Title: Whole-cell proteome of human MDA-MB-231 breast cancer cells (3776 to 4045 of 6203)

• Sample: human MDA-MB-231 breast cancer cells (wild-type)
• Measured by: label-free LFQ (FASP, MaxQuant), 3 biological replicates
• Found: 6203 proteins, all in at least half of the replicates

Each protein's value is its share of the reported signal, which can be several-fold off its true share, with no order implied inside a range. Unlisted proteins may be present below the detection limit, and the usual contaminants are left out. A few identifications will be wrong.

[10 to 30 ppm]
• AFG1L AFG1-like ATPase
• AIFM2 Ferroptosis suppressor protein 1
• ALG1 Chitobiosyldiphosphodolichol beta-mannosyltransferase
• ALG5 Dolichyl-phosphate beta-glucosyltransferase
• ANKLE2 Ankyrin repeat and LEM domain-containing protein 2
• ARHGEF40 Rho guanine nucleotide exchange factor 40
• ARMC10 Armadillo repeat-containing protein 10
• BABAM1 BRISC and BRCA1-A complex member 1
• BRI3 Membrane protein BRI3
• CCDC51 Mitochondrial potassium channel
• CCZ1/CCZ1B Vacuolar fusion protein CCZ1 homolog
• CDC42EP1 Cdc42 effector protein 1
• CDC42EP2 Cdc42 effector protein 2
• CDCA8 Borealin
• CDK4 Cyclin-dependent kinase 4
• CDKAL1 Threonylcarbamoyladenosine tRNA methylthiotransferase
• CMC2 COX assembly mitochondrial protein 2 homolog
• COA6 Cytochrome c oxidase assembly factor 6 homolog
• COG2 Conserved oligomeric Golgi complex subunit 2
• CRIP2 Cysteine-rich protein 2
• CYBRD1 Plasma membrane ascorbate-dependent reductase CYBRD1
• CYP27A1 Sterol 26-hydroxylase, mitochondrial
• DCP1A mRNA-decapping enzyme 1A
• DES Desmin
• DGAT1 Diacylglycerol O-acyltransferase 1
• DPF2 Zinc finger protein ubi-d4
• DPH2 2-(3-amino-3-carboxypropyl)histidine synthase subunit 2
• DYNLT3 Dynein light chain Tctex-type 3
• EGLN1 Egl nine homolog 1
• ERCC3 General transcription and DNA repair factor IIH helicase/translocase subunit XPB
• FAHD2A/FAHD2B Oxaloacetate tautomerase FAHD2A, mitochondrial
• FASTKD2 FAST kinase domain-containing protein 2, mitochondrial
• GCC2 GRIP and coiled-coil domain-containing protein 2
• GCSH Glycine cleavage system H protein, mitochondrial
• GHITM Growth hormone-inducible transmembrane protein
• GOLGA7 Golgin subfamily A member 7
• GSK3B Glycogen synthase kinase-3 beta
• HACD2 Very-long-chain (3R)-3-hydroxyacyl-CoA dehydratase 2
• HARS2 Histidine--tRNA ligase, mitochondrial
• HMG20A High mobility group protein 20A
• HSPA13 Heat shock 70 kDa protein 13
• IBA57 Iron-sulfur cluster assembly factor IBA57, mitochondrial
• IFT74 Intraflagellar transport protein 74 homolog
• INTS5 Integrator complex subunit 5
• ISOC1 Isochorismatase domain-containing protein 1
• KDM3B Lysine-specific demethylase 3B
• KDSR 3-ketodihydrosphingosine reductase
• LIG3 DNA ligase 3
• LRP1 Prolow-density lipoprotein receptor-related protein 1
• LRP12 Low-density lipoprotein receptor-related protein 12
• LRWD1 Leucine-rich repeat and WD repeat-containing protein 1
• LYRM4 LYR motif-containing protein 4
• MAPRE3 Microtubule-associated protein RP/EB family member 3
• MEA1 Male-enhanced antigen 1
• MED14 Mediator of RNA polymerase II transcription subunit 14
• MED30 Mediator of RNA polymerase II transcription subunit 30
• MGME1 Mitochondrial genome maintenance exonuclease 1
• MMS22L Protein MMS22-like
• MRPL21 Large ribosomal subunit protein bL21m
• MRPL41 Large ribosomal subunit protein mL41
• MXRA5 Matrix-remodeling-associated protein 5
• NAA35 N-alpha-acetyltransferase 35, NatC auxiliary subunit
• NARS2 Asparaginyl-tRNA synthetase
• NCOA7 Nuclear receptor coactivator 7
• NFXL1 NF-X1-type zinc finger protein NFXL1
• NKAP NF-kappa-B-activating protein
• NME3 Nucleoside diphosphate kinase 3
• NOA1 Nitric oxide-associated protein 1
• NR2C2AP Nuclear receptor 2C2-associated protein
• NR2F2/NR2F1 COUP transcription factor 2
• NTPCR Cancer-related nucleoside-triphosphatase
• ODR4 Protein odr-4 homolog
• OXCT1 Succinyl-CoA:3-ketoacid coenzyme A transferase 1, mitochondrial
• PARP12 Protein mono-ADP-ribosyltransferase PARP12
• PDE4DIP Myomegalin
• PLEKHA2 Pleckstrin homology domain-containing family A member 2
• PLPP1 Phospholipid phosphatase 1
• PQBP1 Polyglutamine-binding protein 1
• PRR11 Proline-rich protein 11
• PTBP3 Polypyrimidine tract-binding protein 3
• PUDP Pseudouridine-5'-phosphatase
• RAB29 Ras-related protein Rab-7L1
• RABGEF1 Rab5 GDP/GTP exchange factor
• RAF1 RAF proto-oncogene serine/threonine-protein kinase
• RBBP6 E3 ubiquitin-protein ligase RBBP6
• RBCK1 RanBP-type and C3HC4-type zinc finger-containing protein 1
• RCC1L RCC1-like G exchanging factor-like protein
• RFT1 Man(5)GlcNAc(2)-PP-dolichol translocation protein RFT1
• RINT1 RAD50-interacting protein 1
• RIOX2 Ribosomal oxygenase 2
• RNF14 E3 ubiquitin-protein ligase RNF14
• RNF40 E3 ubiquitin-protein ligase BRE1B
• RPAP1 RNA polymerase II-associated protein 1
• RRP15 RRP15-like protein
• S100A3 Protein S100-A3
• SBF1 Myotubularin-related protein 5
• SCAF1 Splicing factor, arginine/serine-rich 19
• SCOC Short coiled-coil protein
• SELENOK Selenoprotein K
• SHMT1 Serine hydroxymethyltransferase, cytosolic
• SLC1A4 Neutral amino acid transporter A
• SLC30A9 Proton-coupled zinc antiporter SLC30A9, mitochondrial
• SLC9A6 Sodium/hydrogen exchanger 6
• SNX21 Sorting nexin-21
• SRXN1 Sulfiredoxin-1
• STAMBPL1 AMSH-like protease
• STRN Striatin
• TASOR2 Protein TASOR 2
• TCIRG1 V-type proton ATPase 116 kDa subunit a 3
• TFIP11 Tuftelin-interacting protein 11
• TIMM10 Mitochondrial import inner membrane translocase subunit Tim10
• TMEM131 Transmembrane protein 131
• TMEM201 Transmembrane protein 201
• TMEM9 Proton-transporting V-type ATPase complex assembly regulator TMEM9
• TMX2 Thioredoxin-related transmembrane protein 2
• TRAF2 TNF receptor-associated factor 2
• TSC22D2 TSC22 domain family protein 2
• TSPYL1 Testis-specific Y-encoded-like protein 1
• TSR2 Pre-rRNA-processing protein TSR2 homolog
• TTC19 Tetratricopeptide repeat protein 19, mitochondrial
• TTC7B Tetratricopeptide repeat protein 7B
• TUBGCP4 Gamma-tubulin complex component 4
• UBA7 Ubiquitin-like modifier-activating enzyme 7
• UBE2R2 Ubiquitin-conjugating enzyme E2 R2
• WDR76 WD repeat-containing protein 76
• XRCC1 DNA repair protein XRCC1
• ZNFX1 NFX1-type zinc finger-containing protein 1

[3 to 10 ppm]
• ACTR5 Actin-related protein 5
• ACYP1 Acylphosphatase-1
• ADAM17 Disintegrin and metalloproteinase domain-containing protein 17
• ADARB1 Double-stranded RNA-specific editase 1
• AKAP1 A-kinase anchor protein 1, mitochondrial
• AMFR E3 ubiquitin-protein ligase AMFR
• ANKRD28 Serine/threonine-protein phosphatase 6 regulatory ankyrin repeat subunit A
• ANKZF1 tRNA endonuclease ANKZF1
• ARLN Sarcoplasmic/endoplasmic reticulum calcium ATPase regulator ARLN
• ARMC9 LisH domain-containing protein ARMC9
• ARMH3 Armadillo-like helical domain-containing protein 3
• ASF1A Histone chaperone ASF1A
• ATAD2 ATPase family AAA domain-containing protein 2
• ATL1 Atlastin-1
• AURKB Aurora kinase B
• B3GAT3 Galactosylgalactosylxylosylprotein 3-beta-glucuronosyltransferase 3
• C1GALT1 Glycoprotein-N-acetylgalactosamine 3-beta-galactosyltransferase 1
• C1orf198 Uncharacterized protein C1orf198
• CAMSAP2 Calmodulin-regulated spectrin-associated protein 2
• CCDC9 Coiled-coil domain-containing protein 9
• CCDC93 Coiled-coil domain-containing protein 93
• CCNB2 G2/mitotic-specific cyclin-B2
• CCPG1 Cell cycle progression protein 1
• CDIPT CDP-diacylglycerol--inositol 3-phosphatidyltransferase
• CEP128 Centrosomal protein of 128 kDa
• CEP250 Centrosome-associated protein CEP250
• CHCHD1 Small ribosomal subunit protein mS37
• CHMP2A Charged multivesicular body protein 2a
• CHRAC1 Chromatin accessibility complex protein 1
• CLCN3 H(+)/Cl(-) exchange transporter 3
• COG6 Conserved oligomeric Golgi complex subunit 6
• COL18A1 Collagen alpha-1(XVIII) chain
• COMMD10 COMM domain-containing protein 10
• CREB1 Cyclic AMP-responsive element-binding protein 1
• CSRP2 Cysteine and glycine-rich protein 2
• CSTF2T Cleavage stimulation factor subunit 2 tau variant
• CTCF Transcriptional repressor CTCF
• DBT Lipoamide acyltransferase component of branched-chain alpha-keto acid dehydrogenase complex, mitochondrial
• DHX33 ATP-dependent RNA helicase DHX33
• DNAJB4 DnaJ homolog subfamily B member 4
• DNAJC2 DnaJ homolog subfamily C member 2
• DPP7 Dipeptidyl peptidase 2
• EHBP1 EH domain-binding protein 1
• EPHB4 Ephrin type-B receptor 4
• ERG28 Ergosterol biosynthetic protein 28 homolog
• FAM210A Protein FAM210A
• FBXO38 F-box only protein 38
• FDX1 Adrenodoxin, mitochondrial
• FKRP Ribitol 5-phosphate transferase FKRP
• FRMD8 FERM domain-containing protein 8
• GABPA GA-binding protein alpha chain
• GIT2 ARF GTPase-activating protein GIT2
• GRK2 Beta-adrenergic receptor kinase 1
• GULP1 PTB domain-containing engulfment adapter protein 1
• H2BC19P/H2BC20P Putative histone H2B type 2-D
• HGFAC Hepatocyte growth factor activator serine protease
• IFT81 Intraflagellar transport protein 81 homolog
• IPO13 Importin-13
• KIDINS220 Kinase D-interacting substrate of 220 kDa
• KIF15 Kinesin-like protein KIF15
• KIF20A Kinesin-like protein KIF20A
• KLC4 Kinesin light chain 4
• LANCL1 Glutathione S-transferase LANCL1
• LCLAT1 Lysocardiolipin acyltransferase 1
• LEO1 RNA polymerase-associated protein LEO1
• LRRC14 Leucine-rich repeat-containing protein 14
• LRRC57 Leucine-rich repeat-containing protein 57
• MAN2A2 Alpha-mannosidase 2x
• MED15 Mediator of RNA polymerase II transcription subunit 15
• MFSD1 Lysosomal dipeptide transporter MFSD1
• MINPP1 Multiple inositol polyphosphate phosphatase 1
• MLH1 DNA mismatch repair protein Mlh1
• MLYCD Malonyl-CoA decarboxylase, mitochondrial
• MRPL30 Large ribosomal subunit protein uL30m
• MRPL54 Large ribosomal subunit protein mL54
• MT-ND1 NADH-ubiquinone oxidoreductase chain 1
• MYL6B Myosin light chain 6B
• NAGPA N-acetylglucosamine-1-phosphodiester alpha-N-acetylglucosaminidase
• NBR1 Next to BRCA1 gene 1 protein
• NDRG2 Protein NDRG2
• NDUFB7 NADH dehydrogenase [ubiquinone] 1 beta subcomplex subunit 7
• NGDN Neuroguidin
• NME6 Nucleoside diphosphate kinase 6
• NOB1 RNA-binding protein NOB1
• NOM1 Nucleolar MIF4G domain-containing protein 1
• NUDT4 Diphosphoinositol polyphosphate phosphohydrolase 2
• PANK4 4'-phosphopantetheine phosphatase
• PCLAF PCNA-associated factor
• PFN2 Profilin-2
• PI4KA Phosphatidylinositol 4-kinase alpha
• PIK3C2A Phosphatidylinositol 4-phosphate 3-kinase C2 domain-containing subunit alpha
• POLR2G DNA-directed RNA polymerase II subunit RPB7
• POP4 Ribonuclease P protein subunit p29
• PORCN Protein-serine O-palmitoleoyltransferase porcupine
• PPIP5K2 Inositol hexakisphosphate and diphosphoinositol-pentakisphosphate kinase 2
• PPP3CC Serine/threonine-protein phosphatase 2B catalytic subunit gamma isoform
• PRUNE1 Exopolyphosphatase PRUNE1
• PUS1 Pseudouridylate synthase 1 homolog
• PYCARD Apoptosis-associated speck-like protein containing a CARD
• RAP1A Ras-related protein Rap-1A
• RNF10 E3 ubiquitin-protein ligase RNF10
• RNF123 E3 ubiquitin-protein ligase RNF123
• RPRD1A Regulation of nuclear pre-mRNA domain-containing protein 1A
• RPS10 Small ribosomal subunit protein eS10
• RPS6KB1 Ribosomal protein S6 kinase beta-1
• RSF1 Remodeling and spacing factor 1
• RXRB Retinoic acid receptor RXR-beta
• SCAF11 Protein SCAF11
• SCAMP4 Secretory carrier-associated membrane protein 4
• SETD2 Histone-lysine N-methyltransferase SETD2
• SGSH N-sulphoglucosamine sulphohydrolase
• SGTB Small glutamine-rich tetratricopeptide repeat-containing protein beta
• SIPA1L3 Signal-induced proliferation-associated 1-like protein 3
• SLC12A7 Solute carrier family 12 member 7
• SLC25A20 Mitochondrial carnitine/acylcarnitine carrier protein
• SLC30A5 Proton-coupled zinc antiporter SLC30A5
• SMYD5 Protein-lysine N-trimethyltransferase SMYD5
• SPAG7 Sperm-associated antigen 7
• SPDL1 Protein Spindly
• SPEN Msx2-interacting protein
• STXBP5 Syntaxin-binding protein 5
• TAMM41 Phosphatidate cytidylyltransferase, mitochondrial
• TATDN1 Deoxyribonuclease TATDN1
• TCAF1 TRPM8 channel-associated factor 1
• THBD Thrombomodulin
• TIMMDC1 Complex I assembly factor TIMMDC1, mitochondrial
• TK2 Thymidine kinase 2, mitochondrial
• TLE3 Transducin-like enhancer protein 3
• TRAPPC4 Trafficking protein particle complex subunit 4
• TRAPPC5 Trafficking protein particle complex subunit 5
• TRNT1 CCA tRNA nucleotidyltransferase 1, mitochondrial
• TSEN34 tRNA-splicing endonuclease subunit Sen34
• TSPAN3 Tetraspanin-3
• TTC27 Tetratricopeptide repeat protein 27
• TUT7 Terminal uridylyltransferase 7
• UBR1 E3 ubiquitin-protein ligase UBR1
• UEVLD Ubiquitin-conjugating enzyme E2 variant 3
• UPF3B Regulator of nonsense transcripts 3B
• USP8 Ubiquitin carboxyl-terminal hydrolase 8
• UTP11 Probable U3 small nucleolar RNA-associated protein 11
• VPS37A Vacuolar protein sorting-associated protein 37A
• WDR70 WD repeat-containing protein 70
• ZFP36L1 mRNA decay activator protein ZFP36L1